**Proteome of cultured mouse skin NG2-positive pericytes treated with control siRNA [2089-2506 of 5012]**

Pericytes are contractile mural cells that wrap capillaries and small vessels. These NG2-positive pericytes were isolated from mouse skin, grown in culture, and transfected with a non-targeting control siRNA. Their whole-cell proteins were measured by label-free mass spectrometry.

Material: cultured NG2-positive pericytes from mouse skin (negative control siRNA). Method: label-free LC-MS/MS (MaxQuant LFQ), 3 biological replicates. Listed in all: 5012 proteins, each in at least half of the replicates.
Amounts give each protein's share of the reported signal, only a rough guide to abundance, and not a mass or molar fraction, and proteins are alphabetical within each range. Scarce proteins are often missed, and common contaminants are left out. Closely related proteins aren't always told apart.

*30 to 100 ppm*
symbol,protein name
Acap2,"Arf-GAP with coiled-coil, ANK repeat and PH domain-containing protein 2"
Acot13,Acyl-coenzyme A thioesterase 13
Acp2,Lysosomal acid phosphatase
Actl6a,Actin-like protein 6A
Adgre5,Adhesion G protein-coupled receptor E5
Aebp1,Adipocyte enhancer-binding protein 1
Afdn,Afadin
Akr1e2,"1,5-anhydro-D-fructose reductase"
Aldh1b1,"Aldehyde dehydrogenase X, mitochondrial"
Anapc1,Anaphase-promoting complex subunit 1
Ank2,Ankyrin-2
Ano10,Anoctamin-10
Anpep,Aminopeptidase N
Apaf1,Apoptotic protease-activating factor 1
Apip,Methylthioribulose-1-phosphate dehydratase
Arfgap2,ADP-ribosylation factor GTPase-activating protein 2
Arfgef1,Brefeldin A-inhibited guanine nucleotide-exchange protein 1
Arhgap31,Rho GTPase-activating protein 31
Arhgap35,Rho GTPase-activating protein 35
Arhgef40,Rho guanine nucleotide exchange factor 40
Arih2,E3 ubiquitin-protein ligase ARIH2
Arpin,Arpin
Atad1,Outer mitochondrial transmembrane helix translocase
Atad3a,ATPase family AAA domain-containing protein 3A
Atg4b,Cysteine protease ATG4B
Babam1,BRISC and BRCA1-A complex member 1
Babam2,BRISC and BRCA1-A complex member 2
Bcas2,Pre-mRNA-splicing factor SPF27
Bicd2,Protein bicaudal D homolog 2
Bphl,Serine hydrolase BPHL
Brk1,Protein BRICK1
Casp3,Caspase-3
Casp6,Caspase-6
Ccdc93,Coiled-coil domain-containing protein 93
Cd151,CD151 antigen
Cdc5l,Cell division cycle 5-like protein
Cert1,Ceramide transfer protein
Ciapin1,Anamorsin
Cluh,Clustered mitochondria protein homolog
Coasy,Bifunctional coenzyme A synthase
Cog1,Conserved oligomeric Golgi complex subunit 1
Col11a1,Collagen alpha-1(XI) chain
Colec12,Collectin-12
Copz2,Coatomer subunit zeta-2
Cotl1,Coactosin-like protein
Cpsf2,Cleavage and polyadenylation specificity factor subunit 2
Cpsf6,Cleavage and polyadenylation specificity factor subunit 6
Crot,Peroxisomal carnitine O-octanoyltransferase
Cryzl1,Quinone oxidoreductase-like protein 1
Csnk1a1,Casein kinase I isoform alpha
Cspg4,Chondroitin sulfate proteoglycan 4
Cstf2,Cleavage stimulation factor subunit 2
Ctps2,CTP synthase 2
Cybc1,Cytochrome b-245 chaperone 1
Cyp51a1,Lanosterol 14-alpha demethylase
Dab2ip,Disabled homolog 2-interacting protein
Dcps,m7GpppX diphosphatase
Dctn3,Dynactin subunit 3
Dcun1d1,DCN1-like protein 1
Ddi2,Protein DDI1 homolog 2
Ddx39a,ATP-dependent RNA helicase DDX39A
Ddx42,ATP-dependent RNA helicase DDX42
Ddx50,ATP-dependent RNA helicase DDX50
Dnajc2,DnaJ homolog subfamily C member 2
Dnm3,Dynamin-3
Dnttip2,Deoxynucleotidyltransferase terminal-interacting protein 2
Dok1,Docking protein 1
Dynlt3,Dynein light chain Tctex-type 3
Eef1e1,Eukaryotic translation elongation factor 1 epsilon-1
Ehbp1,EH domain-binding protein 1
Eif2d,Eukaryotic translation initiation factor 2D
Emc3,ER membrane protein complex subunit 3
Epdr1,Mammalian ependymin-related protein 1
Eps8,Epidermal growth factor receptor kinase substrate 8
Erc1,ELKS/Rab6-interacting/CAST family member 1
Fah,Fumarylacetoacetase
Far1,Fatty acyl-CoA reductase 1
Fblim1,Filamin-binding LIM protein 1
Fis1,Mitochondrial fission 1 protein
Fkbp14,Peptidyl-prolyl cis-trans isomerase FKBP14
Fnta,Protein farnesyltransferase/geranylgeranyltransferase type-1 subunit alpha
Frmd4a,FERM domain-containing protein 4A
Frmd8,FERM domain-containing protein 8
Fyco1,FYVE and coiled-coil domain-containing protein 1
Galk2,N-acetylgalactosamine kinase
Galnt1,Polypeptide N-acetylgalactosaminyltransferase 1
Gatd1,Glutamine amidotransferase-like class 1 domain-containing protein 1
Gid8,Glucose-induced degradation protein 8 homolog
Gigyf2,GRB10-interacting GYF protein 2
Git1,ARF GTPase-activating protein GIT1
Gnpda1,Glucosamine-6-phosphate deaminase 1
Gosr1,Golgi SNAP receptor complex member 1
Gpc4,Glypican-4
Gpd1l,Glycerol-3-phosphate dehydrogenase 1-like protein
Grk2,Beta-adrenergic receptor kinase 1
H1-0,Histone H1.0
H1-3,Histone H1.3
Hars2,"Histidine--tRNA ligase, mitochondrial"
Hcfc1,Host cell factor 1
Hddc2,5'-deoxynucleotidase HDDC2
Heatr5b,HEAT repeat-containing protein 5B
Helz,Probable helicase with zinc finger domain
Hip1,Huntingtin-interacting protein 1
Hspb8,Heat shock protein beta-8
Htatip2,Protein HTATIP2
Htra2,"Serine protease HTRA2, mitochondrial"
Icam1,Intercellular adhesion molecule 1
Igbp1,Immunoglobulin-binding protein 1
Il1rap,Interleukin-1 receptor accessory protein
Impdh1,Inosine-5'-monophosphate dehydrogenase 1
Itga3,Integrin alpha-3
Jpt2,Jupiter microtubule associated homolog 2
Kif1a,Kinesin-like protein KIF1A
Kif2a,Kinesin-like protein KIF2A
Kifbp,KIF-binding protein
Ldhb,L-lactate dehydrogenase B chain
Lmnb2,Lamin-B2
Lrrc8a,Volume-regulated anion channel subunit LRRC8A
Lsm2,U6 snRNA-associated Sm-like protein LSm2
Ltn1,E3 ubiquitin-protein ligase listerin
Man1a2,"Mannosyl-oligosaccharide 1,2-alpha-mannosidase IB"
Map3k20,Mitogen-activated protein kinase kinase kinase 20
Map7d1,MAP7 domain-containing protein 1
Mgat2,"Alpha-1,6-mannosyl-glycoprotein 2-beta-N-acetylglucosaminyltransferase"
Mia2,Melanoma inhibitory activity protein 2
Mindy1,Ubiquitin carboxyl-terminal hydrolase MINDY-1
Minpp1,Multiple inositol polyphosphate phosphatase 1
Mix23,Protein MIX23
Mpst,3-mercaptopyruvate sulfurtransferase
Mrps25,Small ribosomal subunit protein mS25
Mrps27,Small ribosomal subunit protein mS27
Msi1,RNA-binding protein Musashi homolog 1
Msi2,RNA-binding protein Musashi homolog 2
Mta2,Metastasis-associated protein MTA2
Mtrex,Exosome RNA helicase MTR4
Mylk,"Myosin light chain kinase, smooth muscle"
Naa10,N-alpha-acetyltransferase 10
Napg,Gamma-soluble NSF attachment protein
Ndrg2,Protein NDRG2
Ndufa12,NADH dehydrogenase [ubiquinone] 1 alpha subcomplex subunit 12
Ndufa13,NADH dehydrogenase [ubiquinone] 1 alpha subcomplex subunit 13
Ndufb10,NADH dehydrogenase [ubiquinone] 1 beta subcomplex subunit 10
Ndufb4,NADH dehydrogenase [ubiquinone] 1 beta subcomplex subunit 4
Ndufs6,"NADH dehydrogenase [ubiquinone] iron-sulfur protein 6, mitochondrial"
Nek9,Serine/threonine-protein kinase Nek9
Nelfb,Negative elongation factor B
Nexn,Nexilin
Nfkb2,Nuclear factor NF-kappa-B p100 subunit
Nifk,MKI67 FHA domain-interacting nucleolar phosphoprotein
Nmt2,Glycylpeptide N-tetradecanoyltransferase 2
Npm3,Nucleoplasmin-3
Nptn,Neuroplastin
Nt5c3b,7-methylguanosine phosphate-specific 5'-nucleotidase
Ntmt1,N-terminal Xaa-Pro-Lys N-methyltransferase 1
Nub1,NEDD8 ultimate buster 1
Nudcd2,NudC domain-containing protein 2
Nudt2,Bis(5'-nucleosyl)-tetraphosphatase [asymmetrical]
Nufip2,FMR1-interacting protein NUFIP2
Nup107,Nuclear pore complex protein Nup107
Nup160,Nuclear pore complex protein Nup160
Nup58,Nucleoporin p58/p45
Nup62,Nuclear pore glycoprotein p62
Nxn,Nucleoredoxin
Odr4,Protein odr-4 homolog
Oga,Protein O-GlcNAcase
Osbpl11,Oxysterol-binding protein-related protein 11
Osbpl9,Oxysterol-binding protein-related protein 9
P10404,MLV-related proviral Env polyprotein
P2rx4,P2X purinoceptor 4
Parp14,Protein mono-ADP-ribosyltransferase PARP14
Pdcd11,Protein RRP5 homolog
Pde12,"2',5'-phosphodiesterase 12"
Pdk3,"[Pyruvate dehydrogenase (acetyl-transferring)] kinase isozyme 3, mitochondrial"
Pdpk1,3-phosphoinositide-dependent protein kinase 1
Pds5a,Sister chromatid cohesion protein PDS5 homolog A
Pex14,Peroxisomal membrane protein PEX14
Pfdn1,Prefoldin subunit 1
Phldb1,Pleckstrin homology-like domain family B member 1
Pigt,GPI-anchor transamidase component PIGT
Pip4k2c,Phosphatidylinositol 5-phosphate 4-kinase type-2 gamma
Plp2,Proteolipid protein 2
Plpp1,Phospholipid phosphatase 1
Ppp1r18,Phostensin
Ppp2r1b,Serine/threonine-protein phosphatase 2A 65 kDa regulatory subunit A beta isoform
Ppp2r5e,Serine/threonine-protein phosphatase 2A 56 kDa regulatory subunit epsilon isoform
Ppp4c,Serine/threonine-protein phosphatase 4 catalytic subunit
Ppp4r1,Serine/threonine-protein phosphatase 4 regulatory subunit 1
Prcp,Lysosomal Pro-X carboxypeptidase
Preb,Guanine nucleotide-exchange factor SEC12
Prmt5,Protein arginine N-methyltransferase 5
Prpf31,U4/U6 small nuclear ribonucleoprotein Prp31
Prpf40a,Pre-mRNA-processing factor 40 homolog A
Prps2,Ribose-phosphate pyrophosphokinase 2
Psmg1,Proteasome assembly chaperone 1
Pter,N-acetyltaurine hydrolase
Ptges2,Prostaglandin E synthase 2
Ptpa,Serine/threonine-protein phosphatase 2A activator
Ptpn1,Tyrosine-protein phosphatase non-receptor type 1
Ptpn9,Tyrosine-protein phosphatase non-receptor type 9
Pyhin1/Ifi214,Pyrin and HIN domain-containing protein 1
Rab23,Ras-related protein Rab-23
Rab34,Ras-related protein Rab-34
Rab4b,Ras-related protein Rab-4B
Rab8a,Ras-related protein Rab-8A
Rab9a,Ras-related protein Rab-9A
Rbm25,RNA-binding protein 25
Rbm8a,RNA-binding protein 8A
Ripk1,Receptor-interacting serine/threonine-protein kinase 1
Ripk2,Receptor-interacting serine/threonine-protein kinase 2
Ripor1,Rho family-interacting cell polarization regulator 1
Rnps1,RNA-binding protein with serine-rich domain 1
Rpl22l1,Ribosomal protein eL22-like 1
Rprd1b,Regulation of nuclear pre-mRNA domain-containing protein 1B
Rraga/Rragb,Ras-related GTP-binding protein A
Sacs,Sacsin
Safb,Scaffold attachment factor B1
Safb2,Scaffold attachment factor B2
Samd4a,Protein Smaug homolog 1
Sart3,"Spliceosome associated factor 3, U4/U6 recycling protein"
Scly,Selenocysteine lyase
Sco2,"Protein SCO2 homolog, mitochondrial"
Scrn1,Secernin-1
Scyl2,SCY1-like protein 2
Sdc1,Syndecan-1
Sdf4,45 kDa calcium-binding protein
Seh1l,Nucleoporin SEH1
Serpinf1,Pigment epithelium-derived factor
Sirt2,NAD-dependent protein deacetylase sirtuin-2
Slc1a5,Neutral amino acid transporter B(0)
Slc30a7,Zinc transporter 7
Smc2,Structural maintenance of chromosomes protein 2
Smc4,Structural maintenance of chromosomes protein 4
Snrpa,U1 small nuclear ribonucleoprotein A
Snrpa1,U2 small nuclear ribonucleoprotein A'
Snrpd1,Small nuclear ribonucleoprotein Sm D1
Sntb2,Beta-2-syntrophin
Snu13,NHP2-like protein 1
Snx27,Sorting nexin-27
Spcs3,Signal peptidase complex subunit 3
Sptlc2,Serine palmitoyltransferase 2
Srgap2,SLIT-ROBO Rho GTPase-activating protein 2
Srp14,Signal recognition particle 14 kDa protein
Srsf10,Serine/arginine-rich splicing factor 10
Srsf6,Serine/arginine-rich splicing factor 6
Stam,Signal transducing adapter molecule 1
Stam2,Signal transducing adapter molecule 2
Sting1,Stimulator of interferon genes protein
Stk16,Serine/threonine-protein kinase 16
Stk3,Serine/threonine-protein kinase 3
Stk39,STE20/SPS1-related proline-alanine-rich protein kinase
Stub1,E3 ubiquitin-protein ligase CHIP
Suclg2,"Succinate--CoA ligase [GDP-forming] subunit beta, mitochondrial"
Sumo3,Small ubiquitin-related modifier 3
Sun1,SUN domain-containing protein 1
Sun2,SUN domain-containing protein 2
Tars2,"Threonine--tRNA ligase, mitochondrial"
Tbc1d9b,TBC1 domain family member 9B
Tex264,Testis-expressed protein 264 homolog
Tfrc,Transferrin receptor protein 1
Timm13,Mitochondrial import inner membrane translocase subunit Tim13
Timm8a1,Mitochondrial import inner membrane translocase subunit Tim8 A
Tkfc,Triokinase/FMN cyclase
Tlr3,Toll-like receptor 3
Tmem165,Putative divalent cation/proton antiporter TMEM165
Tmem33,Transmembrane protein 33
Tnfaip2,Tumor necrosis factor alpha-induced protein 2
Tollip,Toll-interacting protein
Tradd,Tumor necrosis factor receptor type 1-associated DEATH domain protein
Trio,Triple functional domain protein
Tsr1,Pre-rRNA-processing protein TSR1 homolog
Txndc9,Thioredoxin domain-containing protein 9
U2surp,U2 snRNP-associated SURP motif-containing protein
Ubr2,E3 ubiquitin-protein ligase UBR2
Ufc1,Ubiquitin-fold modifier-conjugating enzyme 1
Ufd1,Ubiquitin recognition factor in ER-associated degradation protein 1
Ufl1,E3 UFM1-protein ligase 1
Unc45a,Protein unc-45 homolog A
Uqcrb,Cytochrome b-c1 complex subunit 7
Uqcrh,"Cytochrome b-c1 complex subunit 6, mitochondrial"
Usp24,Ubiquitin carboxyl-terminal hydrolase 24
Usp48,Ubiquitin carboxyl-terminal hydrolase 48
Vav2,Guanine nucleotide exchange factor VAV2
Vbp1,Prefoldin subunit 3
Vps28,Vacuolar protein sorting-associated protein 28 homolog
Vps45,Vacuolar protein sorting-associated protein 45
Vta1,Vacuolar protein sorting-associated protein VTA1 homolog
Vti1b,Vesicle transport through interaction with t-SNAREs homolog 1B
Wasf2,Actin-binding protein WASF2
Wdr44,WD repeat-containing protein 44
Xpo7,Exportin-7
Zfpl1,Zinc finger protein-like 1

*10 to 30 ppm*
gene,name
Acy1,Aminoacylase-1
Aldh4a1,"Delta-1-pyrroline-5-carboxylate dehydrogenase, mitochondrial"
Amdhd2,N-acetylglucosamine-6-phosphate deacetylase
Anapc4,Anaphase-promoting complex subunit 4
Atp2c1,Calcium-transporting ATPase type 2C member 1
Atp5if1,"ATPase inhibitor, mitochondrial"
B4galt1,"Beta-1,4-galactosyltransferase 1"
Bcl2l13,Bcl-2-like protein 13
Bid,BH3-interacting domain death agonist
Ca13,Carbonic anhydrase 13
Camk1,Calcium/calmodulin-dependent protein kinase type 1
Cc2d1b,Coiled-coil and C2 domain-containing protein 1B
Ccar2,Cell cycle and apoptosis regulator protein 2
Cd47,Leukocyte surface antigen CD47
Cdc23,Cell division cycle protein 23 homolog
Cdipt,CDP-diacylglycerol--inositol 3-phosphatidyltransferase
Cpe,Carboxypeptidase E
Cpne2,Copine-2
Crbn,Protein cereblon
Csad,Cysteine sulfinic acid decarboxylase
Cstf1,Cleavage stimulation factor subunit 1
Dab2,Disabled homolog 2
Dap,Death-associated protein 1
Dapk3,Death-associated protein kinase 3
Dctn6,Dynactin subunit 6
Dcun1d5,DCN1-like protein 5
Dennd10,DENN domain-containing protein 10
Dhfr,Dihydrofolate reductase
Dmd,Dystrophin
Dnajb1,DnaJ homolog subfamily B member 1
Dnajc7,DnaJ homolog subfamily C member 7
Dynll2,"Dynein light chain 2, cytoplasmic"
Eif2b5,Translation initiation factor eIF2B subunit epsilon
Emc10,ER membrane protein complex subunit 10
Enah,Protein enabled homolog
Epn1,Epsin-1
Ergic2,Endoplasmic reticulum-Golgi intermediate compartment protein 2
Ethe1,"Persulfide dioxygenase ETHE1, mitochondrial"
Exoc7,Exocyst complex component 7
Fcgrt,IgG receptor FcRn large subunit p51
Fcho2,F-BAR domain only protein 2
Fxr2,RNA-binding protein FXR2
Gamt,Guanidinoacetate N-methyltransferase
Gar1,H/ACA ribonucleoprotein complex subunit 1
Ggct,Gamma-glutamylcyclotransferase
Glrx5,"Glutaredoxin-related protein 5, mitochondrial"
Gtpbp4,GTP-binding protein 4
Hat1,Histone acetyltransferase type B catalytic subunit
Hibch,"3-hydroxyisobutyryl-CoA hydrolase, mitochondrial"
Hspbp1,Hsp70-binding protein 1
Ivd,"Isovaleryl-CoA dehydrogenase, mitochondrial"
Kgd4,Alpha-ketoglutarate dehydrogenase component 4
Lama2,Laminin subunit alpha-2
Lbr,Delta(14)-sterol reductase LBR
Ldlr,Low-density lipoprotein receptor
Llgl1,Lethal(2) giant larvae protein homolog 1
Map2k3,Dual specificity mitogen-activated protein kinase kinase 3
Mecr,"Enoyl-[acyl-carrier-protein] reductase, mitochondrial"
Mff,Mitochondrial fission factor
Mrto4,mRNA turnover protein 4 homolog
Msto1,Protein misato homolog 1
Naa20,N-alpha-acetyltransferase 20
Ndufb5,"NADH dehydrogenase [ubiquinone] 1 beta subcomplex subunit 5, mitochondrial"
Ndufb6,NADH dehydrogenase [ubiquinone] 1 beta subcomplex subunit 6
Ndufc2,NADH dehydrogenase [ubiquinone] 1 subunit C2
Nfs1,Cysteine desulfurase
Nlrx1,NLR family member X1
Nup54,Nuclear pore complex protein Nup54
Paip1,Polyadenylate-binding protein-interacting protein 1
Pals2,Protein PALS2
Pcca,"Propionyl-CoA carboxylase alpha chain, mitochondrial"
Pdlim4,PDZ and LIM domain protein 4
Pdp1,"[Pyruvate dehydrogenase [acetyl-transferring]]-phosphatase 1, mitochondrial"
Pgam5,"Serine/threonine-protein phosphatase PGAM5, mitochondrial"
Pigk,GPI-anchor transamidase
Plscr3,Phospholipid scramblase 3
Poldip2,Polymerase delta-interacting protein 2
Ppm1g,Protein phosphatase 1G
Ppp1r9b,Neurabin-2
Ppp3ca,Protein phosphatase 3 catalytic subunit alpha
Ppp3r1,Calcineurin subunit B type 1
Ppp6r1,Serine/threonine-protein phosphatase 6 regulatory subunit 1
Prmt3,Protein arginine N-methyltransferase 3
Prpf4,U4/U6 small nuclear ribonucleoprotein Prp4
Prss23,Serine protease 23
Pspc1,Paraspeckle component 1
Ptms,Parathymosin
Pus7,Pseudouridylate synthase 7 homolog
Pxn,Paxillin
Rab11fip5,Rab11 family-interacting protein 5
Rab35,Ras-related protein Rab-35
Rpa1,Replication protein A 70 kDa DNA-binding subunit
S100a16,Protein S100-A16
Scoc,Short coiled-coil protein
Sdcbp,Syntenin-1
Selenom,Selenoprotein M
Septin10,Septin-10
Serpinb1a,Leukocyte elastase inhibitor A
Slc27a4,Long-chain fatty acid transport protein 4
Slc38a10,Solute carrier family 38 member 10
Smap1,Stromal membrane-associated protein 1
Smchd1,Structural maintenance of chromosomes flexible hinge domain-containing protein 1
Snrnp40,U5 small nuclear ribonucleoprotein 40 kDa protein
Snx30,Sorting nexin-30
Srrm1,Serine/arginine repetitive matrix protein 1
Stambp,STAM-binding protein
Stxbp2,Syntaxin-binding protein 2
Stxbp3,Syntaxin-binding protein 3
Synpo,Synaptopodin
Taok1,Serine/threonine-protein kinase TAO1
Tcea1,Transcription elongation factor A protein 1
Tll1,Tolloid-like protein 1
Top2a,DNA topoisomerase 2-alpha
Trappc11,Trafficking protein particle complex subunit 11
Trappc12,Trafficking protein particle complex subunit 12
Tulp3,Tubby-related protein 3
Ubap2,Ubiquitin-associated protein 2
Ube3c,Ubiquitin-protein ligase E3C
Ube4a,Ubiquitin conjugation factor E4 A
Upk1b,Uroplakin-1b
Vac14,Protein VAC14 homolog
Vps36,Vacuolar protein-sorting-associated protein 36
Wdr43,WD repeat-containing protein 43
Zfr,Zinc finger RNA-binding protein
Zfyve1,Zinc finger FYVE domain-containing protein 1
Znf326,DBIRD complex subunit ZNF326
Znfx1,NFX1-type zinc finger-containing protein 1